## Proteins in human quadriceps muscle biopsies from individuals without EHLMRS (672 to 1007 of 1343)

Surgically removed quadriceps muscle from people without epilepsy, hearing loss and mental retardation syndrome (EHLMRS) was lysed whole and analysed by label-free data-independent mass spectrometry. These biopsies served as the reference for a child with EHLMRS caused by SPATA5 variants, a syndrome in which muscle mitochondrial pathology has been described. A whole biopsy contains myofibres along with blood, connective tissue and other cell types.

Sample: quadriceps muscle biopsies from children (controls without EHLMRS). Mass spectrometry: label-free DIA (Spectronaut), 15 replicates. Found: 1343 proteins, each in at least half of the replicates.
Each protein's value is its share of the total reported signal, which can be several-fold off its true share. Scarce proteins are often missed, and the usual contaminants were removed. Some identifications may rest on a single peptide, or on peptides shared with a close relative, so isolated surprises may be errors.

ATP5IF1 – ATPase inhibitor, mitochondrial [Q9UII2]  34 ppm
TMOD1 – Tropomodulin-1 [P28289]  33 ppm
CAND2 – Cullin-associated NEDD8-dissociated protein 2 [O75155]  33 ppm
PBXIP1 – Pre-B-cell leukemia transcription factor-interacting protein 1 [Q96AQ6]  33 ppm
NDUFA5 – NADH dehydrogenase [ubiquinone] 1 alpha subcomplex subunit 5 [Q16718]  33 ppm
RPLP0 – Large ribosomal subunit protein uL10 [P05388]  33 ppm
BLMH – Bleomycin hydrolase [Q13867]  33 ppm
JPH1 – Junctophilin-1 [Q9HDC5]  33 ppm
PSMB2 – Proteasome subunit beta type-2 [P49721]  33 ppm
ALDH1L1 – Cytosolic 10-formyltetrahydrofolate dehydrogenase [O75891]  33 ppm
PPP3CB – Serine/threonine-protein phosphatase 2B catalytic subunit beta isoform [P16298]  33 ppm
PLIN3 – Perilipin-3 [O60664]  33 ppm
CLU – Clusterin [P10909]  33 ppm
MCTS1 – Malignant T-cell-amplified sequence 1 [Q9ULC4]  33 ppm
IGHV4-61/IGHV4-39/IGHV4-59/… – Immunoglobulin heavy variable 4-61 [A0A0C4DH41]  33 ppm
TFAM – Transcription factor A, mitochondrial [Q00059]  32 ppm
ATP2B4 – Plasma membrane calcium-transporting ATPase 4 [P23634]  32 ppm
SERPINB6 – Serpin B6 [P35237]  32 ppm
MAP2K1 – Dual specificity mitogen-activated protein kinase kinase 1 [Q02750]  32 ppm
HSP90B1 – Endoplasmin [P14625]  32 ppm
IGKV3-20 – Immunoglobulin kappa variable 3-20 [P01619]  32 ppm
PSMA6 – Proteasome subunit alpha type-6 [P60900]  32 ppm
RRAS – Ras-related protein R-Ras [P10301]  32 ppm
APOA2 – Apolipoprotein A-II [P02652]  32 ppm
NIPSNAP3B – Protein NipSnap homolog 3B [Q9BS92]  32 ppm
RPL35 – Large ribosomal subunit protein uL29 [P42766]  32 ppm
MCU – Calcium uniporter protein, mitochondrial [Q8NE86]  32 ppm
RTCA – RNA 3'-terminal phosphate cyclase [O00442]  31 ppm
IGHG3 – Immunoglobulin heavy constant gamma 3 [P01860]  31 ppm
RPS24 – Small ribosomal subunit protein eS24 [P62847]  31 ppm
CZIB – CXXC motif containing zinc binding protein [Q9NWV4]  31 ppm
VAPB – Vesicle-associated membrane protein-associated protein B/C [O95292]  31 ppm
BPGM – Bisphosphoglycerate mutase [P07738]  31 ppm
DDB1 – DNA damage-binding protein 1 [Q16531]  31 ppm
CALR – Calreticulin [P27797]  31 ppm
FUNDC2 – FUN14 domain-containing protein 2 [Q9BWH2]  31 ppm
GRHPR – Glyoxylate reductase/hydroxypyruvate reductase [Q9UBQ7]  31 ppm
MYH10 – Myosin-10 [P35580]  31 ppm
BAG3 – BAG family molecular chaperone regulator 3 [O95817]  31 ppm
BZW2 – eIF5-mimic protein 1 [Q9Y6E2]  30 ppm
ATP5PF – ATP synthase peripheral stalk subunit F6, mitochondrial [P18859]  30 ppm
HNRNPU – Heterogeneous nuclear ribonucleoprotein U [Q00839]  30 ppm
RPL4 – Large ribosomal subunit protein uL4 [P36578]  30 ppm
RHOA – Transforming protein RhoA [P61586]  30 ppm
PSMB3 – Proteasome subunit beta type-3 [P49720]  30 ppm
TXNL1 – Thioredoxin-like protein 1 [O43396]  30 ppm
APOOL – MICOS complex subunit MIC27 [Q6UXV4]  30 ppm
STIP1 – Stress-induced-phosphoprotein 1 [P31948]  30 ppm
TWF2 – Twinfilin-2 [Q6IBS0]  30 ppm
ENDOD1 – Endonuclease domain-containing 1 protein [O94919]  29 ppm
TAGLN – Transgelin [Q01995]  29 ppm
CTSG – Cathepsin G [P08311]  29 ppm
KPNA3 – Importin subunit alpha-4 [O00505]  29 ppm
HSDL2 – Hydroxysteroid dehydrogenase-like protein 2 [Q6YN16]  29 ppm
GC – Vitamin D-binding protein [P02774]  29 ppm
ITIH2 – Inter-alpha-trypsin inhibitor heavy chain H2 [P19823]  29 ppm
DDAH1 – N(G),N(G)-dimethylarginine dimethylaminohydrolase 1 [O94760]  29 ppm
MYPN – Myopalladin [Q86TC9]  29 ppm
TAGLN2 – Transgelin-2 [P37802]  29 ppm
SMG1 – Serine/threonine-protein kinase SMG1 [Q96Q15]  29 ppm
PDIA3 – Protein disulfide-isomerase A3 [P30101]  29 ppm
PSMB5 – Proteasome subunit beta type-5 [P28074]  29 ppm
RPL7A – Large ribosomal subunit protein eL8 [P62424]  29 ppm
PHKB – Phosphorylase b kinase regulatory subunit beta [Q93100]  29 ppm
SGCD – Delta-sarcoglycan [Q92629]  29 ppm
C11orf54 – Ester hydrolase C11orf54 [Q9H0W9]  29 ppm
GPD2 – Glycerol-3-phosphate dehydrogenase, mitochondrial [P43304]  29 ppm
DDX39B – Spliceosome RNA helicase DDX39B [Q13838]  28 ppm
UNC45B – Protein unc-45 homolog B [Q8IWX7]  28 ppm
SYNCRIP – Heterogeneous nuclear ribonucleoprotein Q [O60506]  28 ppm
MAP2K6 – Dual specificity mitogen-activated protein kinase kinase 6 [P52564]  28 ppm
COMMD1 – COMM domain-containing protein 1 [Q8N668]  28 ppm
CAPN3 – Calpain-3 [P20807]  28 ppm
IGLV1-47 – Immunoglobulin lambda variable 1-47 [P01700]  28 ppm
MTCH2 – Mitochondrial carrier homolog 2 [Q9Y6C9]  28 ppm
SDHD – Succinate dehydrogenase [ubiquinone] cytochrome b small subunit, mitochondrial [O14521]  28 ppm
RPL38 – Large ribosomal subunit protein eL38 [P63173]  28 ppm
TMEM11 – Transmembrane protein 11, mitochondrial [P17152]  28 ppm
NDUFA7 – NADH dehydrogenase [ubiquinone] 1 alpha subcomplex subunit 7 [O95182]  28 ppm
PRKAA2 – 5'-AMP-activated protein kinase catalytic subunit alpha-2 [P54646]  28 ppm
NDUFV3 – NADH dehydrogenase [ubiquinone] flavoprotein 3, mitochondrial [P56181]  28 ppm
SOD3 – Extracellular superoxide dismutase [Cu-Zn] [P08294]  28 ppm
ETFDH – Electron transfer flavoprotein-ubiquinone oxidoreductase, mitochondrial [Q16134]  27 ppm
MAP3K20 – Mitogen-activated protein kinase kinase kinase 20 [Q9NYL2]  27 ppm
DDOST – Dolichyl-diphosphooligosaccharide--protein glycosyltransferase 48 kDa subunit [P39656]  27 ppm
RPS12 – Small ribosomal subunit protein eS12 [P25398]  27 ppm
SSBP1 – Single-stranded DNA-binding protein, mitochondrial [Q04837]  27 ppm
LGALS3 – Galectin-3 [P17931]  27 ppm
HSPA9 – Stress-70 protein, mitochondrial [P38646]  27 ppm
GPX1 – Glutathione peroxidase 1 [P07203]  27 ppm
RPS7 – Small ribosomal subunit protein eS7 [P62081]  27 ppm
ATIC – Bifunctional purine biosynthesis protein ATIC [P31939]  27 ppm
LMOD3 – Leiomodin-3 [Q0VAK6]  27 ppm
MT-ND5 – NADH-ubiquinone oxidoreductase chain 5 [P03915]  27 ppm
RPS8 – Small ribosomal subunit protein eS8 [P62241]  27 ppm
NDUFS6 – NADH dehydrogenase [ubiquinone] iron-sulfur protein 6, mitochondrial [O75380]  27 ppm
JPH2 – Junctophilin-2 [Q9BR39]  27 ppm
DPYSL2 – Dihydropyrimidinase-related protein 2 [Q16555]  27 ppm
CCT3 – T-complex protein 1 subunit gamma [P49368]  27 ppm
NCL – Nucleolin [P19338]  27 ppm
NSFL1C – NSFL1 cofactor p47 [Q9UNZ2]  27 ppm
PSMA5 – Proteasome subunit alpha type-5 [P28066]  26 ppm
ARPC4 – Actin-related protein 2/3 complex subunit 4 [P59998]  26 ppm
CFL1 – Cofilin-1 [P23528]  26 ppm
RAB7A – Ras-related protein Rab-7a [P51149]  26 ppm
MAPT – Microtubule-associated protein tau [P10636]  26 ppm
PSMC2 – 26S proteasome regulatory subunit 7 [P35998]  26 ppm
HSD17B10 – 3-hydroxyacyl-CoA dehydrogenase type-2 [Q99714]  26 ppm
USP48 – Ubiquitin carboxyl-terminal hydrolase 48 [Q86UV5]  26 ppm
S100A8 – Protein S100-A8 [P05109]  26 ppm
TMA7 – Translation machinery-associated protein 7 [Q9Y2S6]  26 ppm
APOO – MICOS complex subunit MIC26 [Q9BUR5]  26 ppm
CAB39 – Calcium-binding protein 39 [Q9Y376]  26 ppm
COX17 – Cytochrome c oxidase copper chaperone [Q14061]  26 ppm
CCT2 – T-complex protein 1 subunit beta [P78371]  26 ppm
AP2M1 – AP-2 complex subunit mu [Q96CW1]  26 ppm
PSMA2 – Proteasome subunit alpha type-2 [P25787]  26 ppm
LYZ – Lysozyme C [P61626]  26 ppm
ACAD8 – Isobutyryl-CoA dehydrogenase, mitochondrial [Q9UKU7]  26 ppm
CCT6A – T-complex protein 1 subunit zeta [P40227]  26 ppm
CFH – Complement factor H [P08603]  25 ppm
MTPN – Myotrophin [P58546]  25 ppm
COQ6 – Ubiquinone biosynthesis monooxygenase COQ6, mitochondrial [Q9Y2Z9]  25 ppm
RPS19 – Small ribosomal subunit protein eS19 [P39019]  25 ppm
S100A13 – Protein S100-A13 [Q99584]  25 ppm
GAMT – Guanidinoacetate N-methyltransferase [Q14353]  25 ppm
SMTNL2 – Smoothelin-like protein 2 [Q2TAL5]  25 ppm
PPIB – Peptidyl-prolyl cis-trans isomerase B [P23284]  25 ppm
RPL14 – Large ribosomal subunit protein eL14 [P50914]  25 ppm
PSMA1 – Proteasome subunit alpha type-1 [P25786]  25 ppm
SPTB – Spectrin beta chain, erythrocytic [P11277]  25 ppm
TNXB – Tenascin-X [P22105]  25 ppm
IMPA1 – Inositol monophosphatase 1 [P29218]  25 ppm
C1QC – Complement C1q subcomponent subunit C [P02747]  25 ppm
PSMA4 – Proteasome subunit alpha type-4 [P25789]  25 ppm
RPL19 – Large ribosomal subunit protein eL19 [P84098]  25 ppm
ASPH – Aspartyl/asparaginyl beta-hydroxylase [Q12797]  25 ppm
LMNB2 – Lamin-B2 [Q03252]  25 ppm
EML1 – Echinoderm microtubule-associated protein-like 1 [O00423]  24 ppm
IGHV3-7 – Immunoglobulin heavy variable 3-7 [P01780]  24 ppm
TMT1A – Thiol S-methyltransferase TMT1A [Q9H8H3]  24 ppm
TCP1 – T-complex protein 1 subunit alpha [P17987]  24 ppm
TUBA8 – Tubulin alpha-8 chain [Q9NY65]  24 ppm
MSN – Moesin [P26038]  24 ppm
NEDD8 – Ubiquitin-like protein NEDD8 [Q15843]  24 ppm
DTNA – Dystrobrevin alpha [Q9Y4J8]  24 ppm
GBE1 – 1,4-alpha-glucan-branching enzyme [Q04446]  24 ppm
YBX1 – Y-box-binding protein 1 [P67809]  24 ppm
TMEM38B – Trimeric intracellular cation channel type B [Q9NVV0]  24 ppm
OTUB1 – Ubiquitin thioesterase OTUB1 [Q96FW1]  24 ppm
DAD1 – Dolichyl-diphosphooligosaccharide--protein glycosyltransferase subunit DAD1 [P61803]  24 ppm
NT5C3A – Cytosolic 5'-nucleotidase 3A [Q9H0P0]  23 ppm
MAP4 – Microtubule-associated protein 4 [P27816]  23 ppm
SUMO3/SUMO2/SUMO4 – Small ubiquitin-related modifier 3 [P55854]  23 ppm
FAH – Fumarylacetoacetase [P16930]  23 ppm
SLC44A2 – Choline transporter-like protein 2 [Q8IWA5]  23 ppm
RSU1 – Ras suppressor protein 1 [Q15404]  23 ppm
IMPDH2 – Inosine-5'-monophosphate dehydrogenase 2 [P12268]  23 ppm
HIBCH – 3-hydroxyisobutyryl-CoA hydrolase, mitochondrial [Q6NVY1]  23 ppm
SLMAP – Sarcolemmal membrane-associated protein [Q14BN4]  23 ppm
TMEM14C – Transmembrane protein 14C [Q9P0S9]  23 ppm
F13A1 – Coagulation factor XIII A chain [P00488]  23 ppm
COL14A1 – Collagen alpha-1(XIV) chain [Q05707]  23 ppm
TECR – Very-long-chain enoyl-CoA reductase [Q9NZ01]  23 ppm
NRAP – Nebulin-related-anchoring protein [Q86VF7]  22 ppm
ITIH1 – Inter-alpha-trypsin inhibitor heavy chain H1 [P19827]  22 ppm
RPL24 – Large ribosomal subunit protein eL24 [P83731]  22 ppm
GPX3 – Glutathione peroxidase 3 [P22352]  22 ppm
TPT1 – Translationally-controlled tumor protein [P13693]  22 ppm
RPN1 – Dolichyl-diphosphooligosaccharide--protein glycosyltransferase subunit 1 [P04843]  22 ppm
LTA4H – Leukotriene A-4 hydrolase [P09960]  22 ppm
ACO1 – Cytoplasmic aconitate hydratase [P21399]  22 ppm
NAXE – NAD(P)H-hydrate epimerase [Q8NCW5]  22 ppm
NDUFAB1 – Acyl carrier protein, mitochondrial [O14561]  21 ppm
EIF5 – Eukaryotic translation initiation factor 5 [P55010]  21 ppm
NLRX1 – NLR family member X1 [Q86UT6]  21 ppm
BLVRA – Biliverdin reductase A [P53004]  21 ppm
MFAP5 – Microfibrillar-associated protein 5 [Q13361]  21 ppm
CDH13 – Cadherin-13 [P55290]  21 ppm
ANXA1 – Annexin A1 [P04083]  21 ppm
NID1 – Nidogen-1 [P14543]  21 ppm
DNAJB4 – DnaJ homolog subfamily B member 4 [Q9UDY4]  21 ppm
LACTB – Serine beta-lactamase-like protein LACTB, mitochondrial [P83111]  21 ppm
CNDP2 – Cytosolic non-specific dipeptidase [Q96KP4]  21 ppm
SGCB – Beta-sarcoglycan [Q16585]  21 ppm
TMEM205 – Transmembrane protein 205 [Q6UW68]  21 ppm
LAMB1 – Laminin subunit beta-1 [P07942]  21 ppm
DARS1 – Aspartate--tRNA ligase, cytoplasmic [P14868]  20 ppm
PROB1 – Proline-rich basic protein 1 [E7EW31]  20 ppm
CAVIN2 – Caveolae-associated protein 2 [O95810]  20 ppm
YWHAH – 14-3-3 protein eta [Q04917]  20 ppm
EIF2S1 – Eukaryotic translation initiation factor 2 subunit 1 [P05198]  20 ppm
GSTK1 – Glutathione S-transferase kappa 1 [Q9Y2Q3]  20 ppm
PGM5 – Phosphoglucomutase-like protein 5 [Q15124]  20 ppm
MPC2 – Mitochondrial pyruvate carrier 2 [O95563]  20 ppm
ASS1 – Argininosuccinate synthase [P00966]  20 ppm
NIT2 – Omega-amidase NIT2 [Q9NQR4]  20 ppm
CCT4 – T-complex protein 1 subunit delta [P50991]  20 ppm
ACY1 – Aminoacylase-1 [Q03154]  20 ppm
UQCRH – Cytochrome b-c1 complex subunit 6, mitochondrial [P07919]  20 ppm
STOML2 – Stomatin-like protein 2, mitochondrial [Q9UJZ1]  20 ppm
MPST – 3-mercaptopyruvate sulfurtransferase [P25325]  20 ppm
GPX4 – Phospholipid hydroperoxide glutathione peroxidase GPX4 [P36969]  20 ppm
NT5C1A – Cytosolic 5'-nucleotidase 1A [Q9BXI3]  19 ppm
ITIH4 – Inter-alpha-trypsin inhibitor heavy chain H4 [Q14624]  19 ppm
PLCD4 – 1-phosphatidylinositol 4,5-bisphosphate phosphodiesterase delta-4 [Q9BRC7]  19 ppm
CMA1 – Chymase [P23946]  19 ppm
RPL23 – Large ribosomal subunit protein uL14 [P62829]  19 ppm
DNAJA2 – DnaJ homolog subfamily A member 2 [O60884]  19 ppm
TMCO1 – Calcium load-activated calcium channel [Q9UM00]  19 ppm
SPTA1 – Spectrin alpha chain, erythrocytic 1 [P02549]  19 ppm
RPL17 – Large ribosomal subunit protein uL22 [P18621]  19 ppm
ERP29 – Endoplasmic reticulum resident protein 29 [P30040]  19 ppm
RNPEP – Aminopeptidase B [Q9H4A4]  19 ppm
HRG – Histidine-rich glycoprotein [P04196]  18 ppm
ITGB1 – Integrin beta-1 [P05556]  18 ppm
TLN1 – Talin-1 [Q9Y490]  18 ppm
DNM1L – Dynamin-1-like protein [O00429]  18 ppm
ANK2 – Ankyrin-2 [Q01484]  18 ppm
PPP1CC – Serine/threonine-protein phosphatase PP1-gamma catalytic subunit [P36873]  18 ppm
SERPIND1 – Heparin cofactor 2 [P05546]  18 ppm
GANAB – Neutral alpha-glucosidase AB [Q14697]  18 ppm
HLA-B – HLA class I histocompatibility antigen, B alpha chain [P01889]  18 ppm
ALDH1B1 – Aldehyde dehydrogenase X, mitochondrial [P30837]  18 ppm
PABPC4 – Polyadenylate-binding protein 4 [Q13310]  18 ppm
PURA – Transcriptional activator protein Pur-alpha [Q00577]  18 ppm
ACTR1A – Alpha-centractin [P61163]  18 ppm
IGKV4-1 – Immunoglobulin kappa variable 4-1 [P06312]  18 ppm
ENDOG – Endonuclease G, mitochondrial [Q14249]  18 ppm
C9 – Complement component C9 [P02748]  18 ppm
VPS4A – Vacuolar protein sorting-associated protein 4A [Q9UN37]  18 ppm
EPB42 – Protein 4.2 [P16452]  18 ppm
ALDH6A1 – Methylmalonate-semialdehyde/malonate-semialdehyde dehydrogenase [acylating], mitochondrial [Q02252]  18 ppm
GNAI2 – Guanine nucleotide-binding protein G(i) subunit alpha-2 [P04899]  18 ppm
STIM1 – Stromal interaction molecule 1 [Q13586]  18 ppm
APOB – Apolipoprotein B-100 [P04114]  18 ppm
CYB5B – Cytochrome b5 type B [O43169]  18 ppm
RTCB – RNA-splicing ligase RtcB homolog [Q9Y3I0]  18 ppm
SDHC – Succinate dehydrogenase cytochrome b560 subunit, mitochondrial [Q99643]  18 ppm
SIRT5 – NAD-dependent protein deacylase sirtuin-5, mitochondrial [Q9NXA8]  18 ppm
L2HGDH – L-2-hydroxyglutarate dehydrogenase, mitochondrial [Q9H9P8]  18 ppm
PDIA6 – Protein disulfide-isomerase A6 [Q15084]  18 ppm
KPNB1 – Importin subunit beta-1 [Q14974]  17 ppm
PNP – Purine nucleoside phosphorylase [P00491]  17 ppm
SERPINB1 – Leukocyte elastase inhibitor [P30740]  17 ppm
LAP3 – Cytosol aminopeptidase [P28838]  17 ppm
PSMD3 – 26S proteasome non-ATPase regulatory subunit 3 [O43242]  17 ppm
HNRNPC – Heterogeneous nuclear ribonucleoproteins C1/C2 [P07910]  17 ppm
TKT – Transketolase [P29401]  17 ppm
HNRNPA3 – Heterogeneous nuclear ribonucleoprotein A3 [P51991]  17 ppm
HMGB1 – High mobility group protein B1 [P09429]  17 ppm
PSMC3 – 26S proteasome regulatory subunit 6A [P17980]  17 ppm
GLUD1 – Glutamate dehydrogenase 1, mitochondrial [P00367]  17 ppm
TRAP1 – Heat shock protein 75 kDa, mitochondrial [Q12931]  17 ppm
SPEG – Striated muscle preferentially expressed protein kinase [Q15772]  17 ppm
ELOC – Elongin-C [Q15369]  17 ppm
GGCT – Gamma-glutamylcyclotransferase [O75223]  17 ppm
COL18A1 – Collagen alpha-1(XVIII) chain [P39060]  17 ppm
ARF3/ARF1 – ADP-ribosylation factor 3 [P61204]  17 ppm
MPI – Mannose-6-phosphate isomerase [P34949]  17 ppm
ACSL3 – Fatty acid CoA ligase Acsl3 [O95573]  17 ppm
NAP1L4 – Nucleosome assembly protein 1-like 4 [Q99733]  17 ppm
SETD7 – Histone-lysine N-methyltransferase SETD7 [Q8WTS6]  17 ppm
HSD17B12 – Very-long-chain 3-oxoacyl-CoA reductase [Q53GQ0]  17 ppm
ALDH7A1 – Alpha-aminoadipic semialdehyde dehydrogenase [P49419]  17 ppm
COQ7 – NADPH-dependent 3-demethoxyubiquinone 3-hydroxylase, mitochondrial [Q99807]  17 ppm
SPR – Sepiapterin reductase [P35270]  16 ppm
ANXA4 – Annexin A4 [P09525]  16 ppm
PA2G4 – Proliferation-associated protein 2G4 [Q9UQ80]  16 ppm
PSMC6 – 26S proteasome regulatory subunit 10B [P62333]  16 ppm
ANP32A – Acidic leucine-rich nuclear phosphoprotein 32 family member A [P39687]  16 ppm
PSMB4 – Proteasome subunit beta type-4 [P28070]  16 ppm
LRPPRC – Leucine-rich PPR motif-containing protein, mitochondrial [P42704]  16 ppm
ANK1 – Ankyrin-1 [P16157]  16 ppm
MLEC – Malectin [Q14165]  16 ppm
SEPTIN2 – Septin-2 [Q15019]  16 ppm
APOE – Apolipoprotein E [P02649]  16 ppm
WARS1 – Tryptophan--tRNA ligase, cytoplasmic [P23381]  16 ppm
MTX2 – Metaxin-2 [O75431]  16 ppm
DHRS7C – Dehydrogenase/reductase SDR family member 7C [A6NNS2]  16 ppm
PSMD1 – 26S proteasome non-ATPase regulatory subunit 1 [Q99460]  16 ppm
ACOT2 – Acyl-coenzyme A thioesterase 2, mitochondrial [P49753]  16 ppm
PAFAH1B3 – Platelet-activating factor acetylhydrolase IB subunit alpha1 [Q15102]  16 ppm
NAMPT – Nicotinamide phosphoribosyltransferase [P43490]  16 ppm
HSPA4 – Heat shock 70 kDa protein 4 [P34932]  16 ppm
COPS5 – COP9 signalosome complex subunit 5 [Q92905]  16 ppm
SNRPB/SNRPN – Small nuclear ribonucleoprotein-associated proteins B and B' [P14678]  16 ppm
VKORC1L1 – Vitamin K epoxide reductase complex subunit 1-like protein 1 [Q8N0U8]  16 ppm
DDX19B – ATP-dependent RNA helicase DDX19B [Q9UMR2]  16 ppm
SRSF1 – Serine/arginine-rich splicing factor 1 [Q07955]  16 ppm
UBE2I – SUMO-conjugating enzyme UBC9 [P63279]  16 ppm
EIF3A – Eukaryotic translation initiation factor 3 subunit A [Q14152]  16 ppm
PPP2R1A – Serine/threonine-protein phosphatase 2A 65 kDa regulatory subunit A alpha isoform [P30153]  16 ppm
IVD – Isovaleryl-CoA dehydrogenase, mitochondrial [P26440]  15 ppm
ECI2 – Enoyl-CoA delta isomerase 2 [O75521]  15 ppm
COL4A1 – Collagen alpha-1(IV) chain [P02462]  15 ppm
FHOD1 – FH1/FH2 domain-containing protein 1 [Q9Y613]  15 ppm
KGD4 – Alpha-ketoglutarate dehydrogenase component 4 [P82909]  15 ppm
OXSR1 – Serine/threonine-protein kinase OSR1 [O95747]  15 ppm
TNS1 – Tensin-1 [Q9HBL0]  15 ppm
BCL2L13 – Bcl-2-like protein 13 [Q9BXK5]  15 ppm
AZGP1 – Zinc-alpha-2-glycoprotein [P25311]  15 ppm
CSRP1 – Cysteine and glycine-rich protein 1 [P21291]  15 ppm
ACTR1B – Beta-centractin [P42025]  15 ppm
BCAT2 – Branched-chain-amino-acid aminotransferase, mitochondrial [O15382]  15 ppm
CCT5 – T-complex protein 1 subunit epsilon [P48643]  15 ppm
IGLV3-9/IGLV3-21 – Immunoglobulin lambda variable 3-9 [A0A075B6K5]  15 ppm
EHD4 – EH domain-containing protein 4 [Q9H223]  15 ppm
SNTB1 – Beta-1-syntrophin [Q13884]  15 ppm
RAP1B/RAP1A – Ras-related protein Rap-1b [P61224]  15 ppm
TXLNB – Beta-taxilin [Q8N3L3]  15 ppm
NAPA – Alpha-soluble NSF attachment protein [P54920]  15 ppm
PLG – Plasminogen [P00747]  15 ppm
H2AC21 – Histone H2A type 2-B [Q8IUE6]  15 ppm
CACNA1S – Voltage-dependent L-type calcium channel subunit alpha-1S [Q13698]  15 ppm
FBLN5 – Fibulin-5 [Q9UBX5]  15 ppm
IAH1 – Isoamyl acetate-hydrolyzing esterase 1 homolog [Q2TAA2]  15 ppm
CLTC – Clathrin heavy chain 1 [Q00610]  15 ppm
PSMD13 – 26S proteasome non-ATPase regulatory subunit 13 [Q9UNM6]  15 ppm
SLC16A1 – Monocarboxylate transporter 1 [P53985]  15 ppm
VAMP3 – Vesicle-associated membrane protein 3 [Q15836]  15 ppm
TST – Thiosulfate sulfurtransferase [Q16762]  15 ppm
PSMD12 – 26S proteasome non-ATPase regulatory subunit 12 [O00232]  15 ppm
ABHD14B – Putative protein-lysine deacylase ABHD14B [Q96IU4]  15 ppm
FXYD1 – Phospholemman [O00168]  15 ppm
NTMT1 – N-terminal Xaa-Pro-Lys N-methyltransferase 1 [Q9BV86]  15 ppm
PARVB – Beta-parvin [Q9HBI1]  15 ppm
HSDL1 – Inactive hydroxysteroid dehydrogenase-like protein 1 [Q3SXM5]  15 ppm
ELOB – Elongin-B [Q15370]  15 ppm
TMEM143 – Transmembrane protein 143 [Q96AN5]  14 ppm
NIBAN1 – Protein Niban 1 [Q9BZQ8]  14 ppm
DAG1 – Dystroglycan 1 [Q14118]  14 ppm
PAFAH1B1 – Platelet-activating factor acetylhydrolase IB subunit beta [P43034]  14 ppm
MYH7B – Myosin-7B [A7E2Y1]  14 ppm
S100A9 – Protein S100-A9 [P06702]  14 ppm
ART3 – Ecto-ADP-ribosyltransferase 3 [Q13508]  14 ppm